SCO5197, AIM24 family protein in Streptomyces coelicolor

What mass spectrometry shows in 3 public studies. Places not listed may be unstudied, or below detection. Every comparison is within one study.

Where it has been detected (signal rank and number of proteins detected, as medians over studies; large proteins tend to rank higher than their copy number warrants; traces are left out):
- cultured cells	#980 of 1800 (2 studies, 820 to 1100)

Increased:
- M1152 vs M145 at 33 h after inoculation — mycelium of Streptomyces coelicolor M1152 from batch fermentations vs mycelium of Streptomyces coelicolor M145 from batch fermentations — 2.1× (n=3)
- strain 9H1B vs wild type — Streptomyces coelicolor colonies grown on SFM agar — 1.6× (n=3)